## Glutathione S-transferase A3 (Gsta3), Mus musculus [P30115]

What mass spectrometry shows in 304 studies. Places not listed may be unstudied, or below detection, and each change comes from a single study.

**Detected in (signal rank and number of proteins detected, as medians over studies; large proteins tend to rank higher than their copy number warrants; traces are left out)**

- liver | #32 of 4300 (100 studies, middle half 14 to 77)
- reprogrammed hepatocytes | #48 of 3800 (1 study)
- primary hepatocytes | #60 of 4900 (2 studies, 20 to 100)
- hepatocytes | #83 of 3600 (6 studies, 3 to 520)
- trachea | #63 of 1300 (1 study)
- stomach | #220 of 7700 (3 studies, 98 to 940)
- gonadal adipose tissue | #200 of 6400 (1 study)
- lung | #210 of 5000 (21 studies, middle half 100 to 410)
- kidney tubules | #240 of 6100 (2 studies, 190 to 280)
- visceral adipose tissue | #250 of 6300 (2 studies, 150 to 350)
- testis | #300 of 5500 (8 studies, middle half 170 to 790)
- cornea (Mus musculus with Homo sapiens) | #120 of 830 (1 study)
- bronchoalveolar lavage fluid | #150 of 1100 (3 studies, 100 to 210)
- lacrimal gland | #180 of 1500 (1 study)
- quadriceps muscle | #270 of 3100 (1 study)
- gonadal white adipose tissue | #160 of 1000 (1 study)
- subcutaneous adipose tissue | #380 of 6200 (2 studies, 380 to 390)
- cornea | #170 of 1000 (2 studies, 100 to 230)
- blood plasma (Mus musculus with Candida albicans) | #110 of 450 (1 study)
- alveolar type 2 cells | #340 of 3700 (1 study)
- pancreatic epithelial cells | #420 of 5400 (1 study)
- epididymal white adipose tissue | #400 of 4800 (5 studies, 120 to 500)
- AML12 cells | #380 of 4100 (3 studies, 300 to 580)
- subcutaneous white adipose tissue | #470 of 6100 (3 studies, 390 to 490)
- bone marrow-derived macrophages (Mus musculus with Mycobacterium avium) | #280 of 2100 (1 study)
- type II pneumocytes | #250 of 1600 (1 study)
- sublingual gland | #440 of 3900 (1 study)
- intestinal epithelial cells | #670 of 7300 (1 study)
- lung tumor | #620 of 5500 (1 study)
- kidney | #590 of 4500 (27 studies, middle half 310 to 840)
- pancreas | #490 of 2700 (5 studies, 280 to 1700)
- adipose tissue | #800 of 6500 (1 study)
- tear fluid | #360 of 1300 (2 studies, 100 to 610)
- blood plasma | #310 of 840 (3 studies, 300 to 560)
- blood myeloid cells | #870 of 6000 (1 study)
- cardiomyocytes | #940 of 5500 (1 study)
- large intestine | #1100 of 7300 (1 study)
- spleen | #1200 of 8200 (6 studies, 440 to 4200)
- intestinal organoids | #920 of 4600 (3 studies, 780 to 1200)
- sperm | #910 of 4200 (3 studies, 640 to 1400)
- kidney cortex | #590 of 1700 (2 studies, 510 to 660)
- small intestine | #1100 of 6000 (2 studies, 950 to 1300)
- right ventricle | #1100 of 5000 (2 studies, 480 to 1700)
- saliva | #820 of 2700 (1 study)
- thoracic aorta | #1400 of 7900 (1 study)
- gonadal white adipocytes | #1400 of 7600 (1 study)
- colon | #1100 of 4400 (8 studies, middle half 960 to 1500)
- GT1-7 cells | #1100 of 4200 (1 study)
- pancreatic cancer organoids | #1200 of 5100 (1 study)
- colon absorptive progenitor cells | #700 of 1600 (1 study)
- urine | #780 of 2000 (1 study)
- intestine | #1200 of 4500 (3 studies, 710 to 2100)
- colon enterocytes | #720 of 1500 (1 study)
- left atrium | #1400 of 5500 (1 study)
- colon crypt stem cells | #780 of 1600 (1 study)
- kidney abscess (Mus musculus with Staphylococcus aureus) | #900 of 2100 (1 study)
- kidney (Mus musculus with Mouse kidney parvovirus) | #900 of 2100 (1 study)
- submandibular gland | #1300 of 3900 (1 study)
- tendon | #1200 of 3600 (1 study)
- distal colon | #1600 of 6000 (1 study)
- aorta | #1100 of 2500 (2 studies, 540 to 1700)
- skeletal muscle | #1500 of 4600 (3 studies, 1500 to 4400)
- left ventricle | #1600 of 4900 (3 studies, 480 to 1700)
- colonic mucus | #890 of 1500 (1 study)
- right atrium | #1700 of 5500 (1 study)
- pancreatic islets | #2000 of 7000 (2 studies, 1400 to 2600)
- heart | #1700 of 4600 (17 studies, middle half 1300 to 2100)
- small intestine epithelium | #1600 of 4200 (2 studies, 570 to 2700)
- heart infarct border zone | #1400 of 2900 (1 study)
- abscess interface (Mus musculus with Staphylococcus aureus) | #1200 of 2200 (1 study)
- cecum | #1700 of 4200 (1 study)
- colon (Mus musculus with Citrobacter rodentium) | #1900 of 4700 (1 study)
- heart left ventricle | #1900 of 5000 (3 studies, 1400 to 2500)
- calvaria | #1800 of 4600 (1 study)
- prostate | #1500 of 3100 (2 studies, 1400 to 1600)
- liver sinusoidal endothelial cells | #2200 of 6500 (1 study)
- forepaw | #1200 of 1800 (1 study)
- gastric epithelial cells | #1900 of 4400 (1 study)
- full-grown oocytes | #1900 of 4200 (1 study)
- jejunum | #2300 of 5400 (3 studies, 590 to 6300)
- glomerulus | #2100 of 4100 (4 studies, 320 to 3000)
- brown adipose tissue | #2500 of 5600 (6 studies, 1400 to 3700)
- proximal colon | #2600 of 5900 (1 study)
- Hepa 1-6 cells | #2700 of 6100 (2 studies, 330 to 5000)
- lung fibroblasts | #2900 of 7100 (1 study)
- thymus | #3100 of 7900 (2 studies, 2600 to 3500)
- ileum | #2800 of 6100 (1 study)
- podocytes | #2200 of 3500 (1 study)
- retina | #3000 of 6100 (2 studies, 2300 to 3600)
- ovary | #3200 of 6900 (2 studies, 2400 to 3900)
- muscle | #2400 of 3500 (1 study)
- colon epithelial cells | #3400 of 6800 (3 studies, 1900 to 4500)
- round spermatids | #3100 of 5200 (1 study)
- preosteoclasts | #3200 of 5600 (1 study)
- intestinal crypts | #2800 of 4100 (1 study)
- spermatogonia | #3800 of 7300 (1 study)
- bone marrow-derived macrophages | #3500 of 6100 (5 studies, 280 to 4100)
- kidney glomerulus | #4300 of 8800 (1 study)
- cultured microglia | #4000 of 7000 (1 study)
- sciatic nerve | #4400 of 7000 (3 studies, 1300 to 4800)
- IMG microglial cells | #5100 of 8100 (1 study)
- mammary xenograft tumor (Homo sapiens with Mus musculus) | #5600 of 8100 (1 study)

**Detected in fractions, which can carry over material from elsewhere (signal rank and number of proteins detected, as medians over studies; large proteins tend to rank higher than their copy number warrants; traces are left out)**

- liver, membranes | #3 of 3500 (1 study)
- liver, nuclear extract | #10 of 6500 (1 study)
- liver, post-nuclear supernatant | #18 of 3800 (1 study)
- hepatocytes, culture medium | #28 of 1400 (1 study)
- lung, nuclear extract | #150 of 7400 (1 study)
- primary hepatocytes, culture medium | #130 of 2900 (1 study)
- kidney, nuclear extract | #240 of 7200 (1 study)
- liver, extracellular matrix | #170 of 2800 (1 study)
- primary hepatocytes, insoluble fraction | #160 of 2200 (1 study)
- liver, ribosomes | #59 of 280 (1 study)
- lung, soluble fraction | #160 of 1900 (1 study)
- liver, extracellular vesicles | #140 of 1400 (1 study)
- liver, nucleus | #210 of 2800 (1 study)
- reprogrammed hepatocytes, culture medium | #180 of 1700 (1 study)
- liver, cytoplasm | #380 of 6600 (1 study)
- liver, mitochondria | #250 of 2300 (4 studies, 35 to 500)
- lung, insoluble fraction | #270 of 2000 (1 study)
- cultured cancer cell lines, extracellular vesicles | #310 of 1400 (1 study)
- lung, extracellular vesicles | #430 of 2600 (1 study)
- intestinal organoids, mitochondria | #460 of 2700 (1 study)
- mesothelial cells, cytosol | #680 of 4200 (1 study)
- gonadal white adipocytes, culture medium | #1100 of 6900 (1 study)

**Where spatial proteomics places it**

- cytoplasm | liver

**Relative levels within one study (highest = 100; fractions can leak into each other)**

- liver 100, lung 34, heart 25, skeletal muscle 25, down to cerebellum 16
- liver 100, brain 7, kidney 5
- lung 100, kidney 88
- liver 100, kidney 7, brain 6
- liver 100, gonadal adipose tissue 35, stomach 27, lung 27, down to skeletal muscle 4

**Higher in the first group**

- blood plasma of haptoglobin-knockout mice; 5 days after Trypanosoma brucei brucei infection vs before infection, in haptoglobin-knockout mice: quantified only in Hp-/-, infected (n=4)
- cytoplasmic fraction of bone marrow cells from INR leukemic mice co-cultured with bone marrow endothelial cells; Compound 27 Elovl1 inhibitor (5 days) vs vehicle: 2.4-fold (n=3)
- brown adipose tissue of mice; Emc3 knockout vs floxed control: 1.6-fold (n=3)
- cultured mouse cells with mutant ZNG1 vs cultured mouse cells with wild-type ZNG1; ZNG1 mutant vs wild type, both with Beng50: 1.5-fold (n=4)
- medium conditioned for 24 h by gonadal white adipose tissue adipocytes from high-fat-diet-fed mice; medium from Atg7 knockout adipocytes vs medium from wild type adipocytes, both on high-fat diet: 4.1-fold (n=4)
- mouse H2.35 liver epithelial cells; remdesivir plus ivermectin vs 0.3 µM remdesivir alone, both infected: 2.8-fold (n=3)
- heart tissue of mice; heterozygous Chchd10 mutant knock-in vs wild type: 2.4-fold (n=4)
- NP-40 soluble fraction of left ventricles of 14-17 week old mice; Rbm20 R636Q knock-in vs wild type: 1.6-fold (n=6)
- mouse Hepa1-6 hepatoma cells; 6-AN/Cys@ZIF-8 (24 h) vs untreated: 1.8-fold (n=4)
- intestinal crypts from 100-day-old Apc+/Min mice; Stard7 intestinal epithelial knockout vs Stard7 floxed control, in Apc+/Min mice: 1.9-fold (n=5)
- mini-gut organoids grown from mouse Lgr5+ intestinal stem cells in Matrigel; differentiated enterocyte-like state (Wnt inhibition with IWP-2) vs crypt-like state (Wnt stimulation with CHIR99021): 2.1-fold (n=3)
- mini-gut organoids grown in Matrigel from mouse Lgr5+ intestinal stem cells; differentiated (Wnt inhibition, IWP-2) vs crypt-like (Wnt stimulation, CHIR99021): 2.2-fold (n=3)
- small intestinal organoids from VillinCreER T2 Cdk8 flox/flox Cdk19 knockout mice; 4-OHT-induced Cdk8 deletion (Cdk8/19 knockout) vs ethanol vehicle: 1.5-fold (n=3)
- kidney of C57BL/6J mice; 4 weeks vs 1 week of age: 4.5-fold (n=10)
- liver of male C57BL/6 mice; NPLC0393 vs no NPLC0393, both with CCl4: 1.5-fold (n=3)
- liver of C57BL/6J mice; 4 weeks vs 1 week of age: 4-fold (n=10)
- quiescent primary lung fibroblasts from mice, grown to confluence in culture; 32 °C vs 37 °C, both in 350 mOsm/l medium: 2.6-fold (n=2)
- mouse macrophages in culture; Neisseria OMVs (50 µg/mL, 24 h) vs PBS: 1.6-fold (n=3)
- oocytes isolated from mouse ovaries; postnatal day 5 vs day 2: 5.7-fold (n=6)
- oocytes isolated from mouse ovaries; postnatal day 15 vs day 10: 1.7-fold (n=6)
- sciatic nerve of C57BL/6J mice; 14-week-old vs 4-week-old females: 2.7-fold (n=3)
- spleen of C57BL/6J mice; 4 weeks vs 1 week of age: 3.9-fold (n=10)
- spleen of C57BL/6J mice; 8 weeks vs 4 weeks of age: 1.8-fold (n=10)
- subcutaneous white adipose tissue of male C57BL/6J mice; cold (5 °C) vs thermoneutral (30 °C), 3 weeks: 1.6-fold (n=5)

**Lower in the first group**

- adipocyte-derived extracellular vesicles from epididymal white adipose tissue of male C57BL/6J mice, isolated by ultracentrifugation; obese vs lean mice, ultracentrifugation-isolated AdEVs: 3.5-fold (n=4)
- adipocyte-derived extracellular vesicles from epididymal white adipose tissue of male C57BL/6J mice, isolated by size-exclusion chromatography; obese vs lean mice, SEC-isolated AdEVs: 2.4-fold (n=4)
- aorta of Ldlr-deficient mice; high-fat diet vs regular chow diet, 6 months: 2.6-fold (n=4)
- bronchoalveolar lavage fluid of mice after intratracheal instillation; carbon black (162 µg, day 1) vs vehicle control: 8.3-fold (n=3)
- bronchoalveolar lavage fluid of mice; LPS (48 h) vs unchallenged, wild type mice: 4.2-fold
- bronchoalveolar lavage fluid of mice; LPS (48 h) vs unchallenged, mannose receptor knockout mice: 3.4-fold
- cultured mouse cells with wild-type ZNG1; Beng50 vs untreated, wild-type cells: 2.1-fold (n=4)
- epididymal visceral white adipose tissue of mice; 8 weeks high-fat diet vs 8 weeks regular chow: 1.9-fold (n=5)
- intestinal epithelial cells isolated from the colon of mice; wild-type Citrobacter rodentium infection vs uninfected: 2.5-fold (n=2)
- kidney of mice with hepatocyte-specific Uox deletion and control mice; liver-specific Uox knockout vs control: 1.6-fold (n=6)
- mitochondria isolated from liver of adult C3H/HeJ mice; DEN-induced tumor vs saline-treated liver: 4-fold (n=8)
- mitochondria isolated from liver of adult C3H/HeJ mice; DEN-induced tumor vs nontumor tissue of DEN-treated mice: 2.3-fold (n=9)
- liver of C57BL/6N-background mice; Apc/Smad4 intestinal cancer cachexia vs wild-type littermates, females: 1.8-fold (n=2)
- liver of C57BL/6N-background mice; Apc/Smad4 intestinal cancer cachexia vs wild-type littermates, males: 1.6-fold (n=2)
- liver of BALB/c nude mice; SEKI melanoma xenograft cachexia vs tumour-free controls, females: 1.8-fold (n=2)
- liver of BALB/c nude mice; SEKI melanoma xenograft cachexia vs tumour-free controls, males: 1.6-fold (n=2)
- liver of mice; CDAHFD vs regular chow: 1.8-fold (n=6)
- liver of male C57BL/6 mice; CCl4 vs olive oil control: 1.6-fold (n=3)
- liver of LAP-tTA/tetO-MYC mice; MYC-driven hepatocellular carcinoma (MYC on) vs normal liver (MYC off): 37-fold (n=9)
- liver of mice; HPRT1 DsiRNA lipid nanoparticles vs no lipid nanoparticles, wild type: 1.5-fold (n=3)
- liver of mice; advanced NASH (fibrotic) vs normal: 1.6-fold (n=8)
- liver of mice; liver-specific Lonp1 knockout vs wild type: 3.2-fold (n=3)
- lung tissue of mice; bleomycin-induced fibrosis at day 28 vs healthy day 0: 2.6-fold (n=4)
- lung tissue of mice; bleomycin vs saline, in Vcan heterozygous mice: 3.2-fold (n=3)
- lung of adult C57BL/6J mice; bleomycin (21 days) vs PBS, in wild type: 1.6-fold (n=3)
- quiescent primary lung fibroblasts from mice, grown to confluence in culture; 450 mOsm/l medium vs 350 mOsm/l control, both at 37 °C: 1.5-fold (n=2)
- oocyte-like cells (mini-oocytes) induced in culture from mouse embryonic stem cells vs fully grown oocytes collected from ovaries of mice; 8F mini-oocytes (day 21) vs in vivo fully grown oocytes: 3.8-fold (n=3)
- right ventricle of mice; Pkp2 conditional knockout vs control: 1.5-fold (n=5)
- testis of 11-month-old male mice; human aromatase overexpression (AROM+) vs wild type: 2.6-fold (n=3)
- visceral white adipose tissue of adult male C57BL/6 mice; high-fat diet vs control diet: 3.9-fold (n=6)

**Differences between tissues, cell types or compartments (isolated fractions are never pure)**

- Mus musculus; cTECs vs mTECs: 1.6-fold lower (n=3)
- Mus musculus; distal vs proximal colon epithelium: 1.5-fold higher (n=4)
- Mus musculus nuclear extract; kidney vs liver, ZT4: 11-fold lower (n=3)
- Mus musculus nuclear extract; kidney vs liver, ZT7: 10-fold lower (n=3)
- Mus musculus nuclear extract; kidney vs liver, ZT10: 20-fold lower (n=3)
- hepatocytes sorted by CD73 and E-cadherin from mouse liver; lobule layer 8 vs lobule layer 1: 1.9-fold lower (n=5)
- Mus musculus; liver vs kidney: 4.6-fold higher (n=4)
- Mus musculus; liver vs brain: 14-fold higher (n=2)
- Mus musculus; liver vs brain: 16-fold higher (n=2)
- Mus musculus membranes; lung vs liver: 18-fold lower (n=3)
- Mus musculus nuclear extract; lung vs liver, ZT7: 4.4-fold lower (n=3)
- Mus musculus nuclear extract; lung vs liver, ZT10: 19-fold lower (n=3)
- Mus musculus; podocytes vs endothelial cells: quantified only in podocyte (n=5)
- soleus muscle of mice, dissected into parts; tendon vs muscle-tendon junction: 6-fold higher (n=4)

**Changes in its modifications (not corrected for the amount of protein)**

- S46 phosphorylation (P30115): liver of mice; long-acting glucagon analogue vs vehicle, chow diet: 1.7-fold lower (n=4)